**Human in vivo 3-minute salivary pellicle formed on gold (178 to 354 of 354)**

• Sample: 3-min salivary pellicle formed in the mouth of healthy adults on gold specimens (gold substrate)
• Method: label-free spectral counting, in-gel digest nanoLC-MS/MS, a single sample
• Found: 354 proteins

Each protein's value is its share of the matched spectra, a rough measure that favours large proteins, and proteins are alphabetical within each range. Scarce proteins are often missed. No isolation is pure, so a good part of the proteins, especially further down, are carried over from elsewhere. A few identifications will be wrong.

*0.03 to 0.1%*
• A2M, Alpha-2-macroglobulin
• ACTN1, Alpha-actinin-1
• ACTR2, Actin-related protein 2
• ACTR3, Actin-related protein 3
• AHSG, Alpha-2-HS-glycoprotein
• ALAD, Delta-aminolevulinic acid dehydratase
• ALDH9A1, 4-trimethylaminobutyraldehyde dehydrogenase
• ALOX12B, Arachidonate 12-lipoxygenase, 12R-type
• ANG, Angiogenin
• ANP32A, Acidic leucine-rich nuclear phosphoprotein 32 family member A
• ANP32B, Acidic leucine-rich nuclear phosphoprotein 32 family member B
• APCS, Serum amyloid P-component
• APOC3, Apolipoprotein C-III
• APOL1, Apolipoprotein L1
• APOM, Apolipoprotein M
• ARF5, ADP-ribosylation factor 5
• ARPC2, Actin-related protein 2/3 complex subunit 2
• ARPC4, Actin-related protein 2/3 complex subunit 4
• ASAH1, Acid ceramidase
• B2M, Beta-2-microglobulin
• BLMH, Bleomycin hydrolase
• BPIFB2, BPI fold-containing family B member 2
• C1QC, Complement C1q subcomponent subunit C
• C5, Complement C5
• C8A, Complement component C8 alpha chain
• C8B, Complement component C8 beta chain
• CALM1/CALM2/CALM3, Calmodulin-1
• CAPN2, Calpain-2 catalytic subunit
• CAPZA1, F-actin-capping protein subunit alpha-1
• CAST, Calpastatin
• CCL28, C-C motif chemokine 28
• CDC42, Cell division control protein 42 homolog
• CDH1, Cadherin-1
• CDSN, Corneodesmosin
• CHAD, Chondroadherin
• CHMP4B, Charged multivesicular body protein 4b
• CLCA4, Calcium-activated chloride channel regulator 4
• CLIC1, Chloride intracellular channel protein 1
• CLU, Clusterin
• CORO1A, Coronin-1A
• CP, Ceruloplasmin
• CPNE3, Copine-3
• CST3, Cystatin-C
• CSTA, Cystatin-A
• DCD, Dermcidin
• DMD, Dystrophin
• DNAJB9, DnaJ homolog subfamily B member 9
• DNAJC3, DnaJ homolog subfamily C member 3
• DSC3, Desmocollin-3
• ECM1, Extracellular matrix protein 1
• ETF1, Eukaryotic peptide chain release factor subunit 1
• EZR, Ezrin
• F2, Prothrombin
• FAM25A/FAM25C/FAM25G, Protein FAM25A
• FBLN1, Fibulin-1
• FBLN5, Fibulin-5
• FERMT3, Fermitin family homolog 3
• FKBP1A, Peptidyl-prolyl cis-trans isomerase FKBP1A
• FLG, Filaggrin
• FN1, Fibronectin
• G6PD, Glucose-6-phosphate 1-dehydrogenase
• GCA, Grancalcin
• GDI2, Rab GDP dissociation inhibitor beta
• GGCT, Gamma-glutamylcyclotransferase
• GM2A, Ganglioside GM2 activator
• GMFG, Glia maturation factor gamma
• GNAI2, Guanine nucleotide-binding protein G(i) subunit alpha-2
• GPX3, Glutathione peroxidase 3
• GSDMA, Gasdermin-A
• H1-2/H1-3/H1-4, Histone H1.2
• H2AC4/H2AC6/H2AC7/…, Histone H2A type 1-B/E
• H2BC12, Histone H2B type 1-K
• H3-4/H3C1/H3C15/…, Histone H3.1t
• H4C1, Histone H4
• HARS, Histidine--tRNA ligase, cytoplasmic
• HBA1, Hemoglobin subunit alpha
• HBB, Hemoglobin subunit beta
• HK3, Hexokinase-3
• HMGB1, High mobility group protein B1
• HP, Haptoglobin
• HPX, Hemopexin
• HSPA8, Heat shock cognate 71 kDa protein
• IGHV1-18, Immunoglobulin heavy variable 1-18
• IGHV3-7, Immunoglobulin heavy variable 3-7
• IGHV3-9/IGHV3-43D, Immunoglobulin heavy variable 3-9
• IGHV4-34/IGHV4-39/IGHV4-59/…, Immunoglobulin heavy variable 4-34
• IGKV2-24, Immunoglobulin kappa variable 2-24
• IGKV3-15, Immunoglobulin kappa variable 3-15
• IGKV3-20, Immunoglobulin kappa variable 3-20
• IGLV3-21/IGLV3-9, Immunoglobulin lambda variable 3-21
• IQGAP1, Ras GTPase-activating-like protein IQGAP1
• ITIH1, Inter-alpha-trypsin inhibitor heavy chain H1
• ITIH4, Inter-alpha-trypsin inhibitor heavy chain H4
• IVL, Involucrin
• JCHAIN, Immunoglobulin J chain
• KLK1, Kallikrein-1
• KRT19, Keratin, type I cytoskeletal 19
• KRT3, Keratin, type II cytoskeletal 3
• KRT33B, Keratin, type I cuticular Ha3-II
• KRT34, Keratin, type I cuticular Ha4
• KRT6B, Keratin, type II cytoskeletal 6B
• KRT6C, Keratin, type II cytoskeletal 6C
• KRT75, Keratin, type II cytoskeletal 75
• KRT84, Keratin, type II cuticular Hb4
• KRT85, Keratin, type II cuticular Hb5
• LCN1, Lipocalin-1
• LCN2, Neutrophil gelatinase-associated lipocalin
• LGALS3, Galectin-3
• LGALS7, Galectin-7
• LY6D, Lymphocyte antigen 6D
• MGLL, Monoglyceride lipase
• MNDA, Myeloid cell nuclear differentiation antigen
• MTPN, Myotrophin
• MYL12A/MYL12B, Myosin regulatory light chain 12A
• MYL6, Myosin light polypeptide 6
• NACA, Nascent polypeptide-associated complex subunit alpha, muscle-specific form
• NCF1B/NCF1C/NCF1, Putative neutrophil cytosol factor 1B
• NCF2, Neutrophil cytosol factor 2
• NDRG1, Protein NDRG1
• NHERF1, Na(+)/H(+) exchange regulatory cofactor NHE-RF1
• NPEPPS, Puromycin-sensitive aminopeptidase
• NUCB2, Nucleobindin-2
• P0DOX2, Immunoglobulin alpha-2 heavy chain
• PAM, Peptidyl-glycine alpha-amidating monooxygenase
• PCBP1, Poly(rC)-binding protein 1
• PDCD6, Programmed cell death protein 6
• PDIA3, Protein disulfide-isomerase A3
• PITPNB, Phosphatidylinositol transfer protein beta isoform
• PLA2G2A, Phospholipase A2, membrane associated
• PLOD1, Procollagen-lysine,2-oxoglutarate 5-dioxygenase 1
• PLTP, Phospholipid transfer protein
• PPP1CA, Serine/threonine-protein phosphatase PP1-alpha catalytic subunit
• PPP2CA/PPP2CB, Serine/threonine-protein phosphatase 2A catalytic subunit alpha isoform
• PPT1, Palmitoyl-protein thioesterase 1
• PRDX2, Peroxiredoxin-2
• PSMB6, Proteasome subunit beta type-6
• PSME1, Proteasome activator complex subunit 1
• PTPN6, Tyrosine-protein phosphatase non-receptor type 6
• PYGL, Glycogen phosphorylase, liver form
• RAB11A/RAB11B, Ras-related protein Rab-11A
• RAB5C, Ras-related protein Rab-5C
• RAB7A, Ras-related protein Rab-7a
• RAC2, Ras-related C3 botulinum toxin substrate 2
• RETN, Resistin
• RHOA, Transforming protein RhoA
• RNH1, Ribonuclease inhibitor
• RPL10A, Large ribosomal subunit protein uL1
• RPL22, Large ribosomal subunit protein eL22
• RPS12, Small ribosomal subunit protein eS12
• RPS21, Small ribosomal subunit protein eS21
• S100A16, Protein S100-A16
• S100A6, Protein S100-A6
• S100A7, Protein S100-A7
• S100P, Protein S100-P
• SAA1, Serum amyloid A-1 protein
• SAA4, Serum amyloid A-4 protein
• SCP2, Non-specific lipid-transfer protein
• SERPINA3, Alpha-1-antichymotrypsin
• SERPINB2, Plasminogen activator inhibitor 2
• SERPINB5, Serpin B5
• SERPIND1, Heparin cofactor 2
• SETSIP/SET, Protein SETSIP
• SPARCL1, SPARC-like protein 1
• SRSF3, Serine/arginine-rich splicing factor 3
• TGM1, Protein-glutamine gamma-glutamyltransferase K
• TMPRSS11E, Transmembrane protease serine 11E
• TPI1, Triosephosphate isomerase
• TPM4, Tropomyosin alpha-4 chain
• TPP1, Tripeptidyl-peptidase 1
• TUBA4A, Tubulin alpha-4A chain
• TUBB4B, Tubulin beta-4B chain
• VSIG10L, V-set and immunoglobulin domain-containing protein 10-like
• VSNL1, Visinin-like protein 1
• XP32, Skin-specific protein 32
• YWHAG, 14-3-3 protein gamma
• YWHAH, 14-3-3 protein eta
• YWHAQ, 14-3-3 protein theta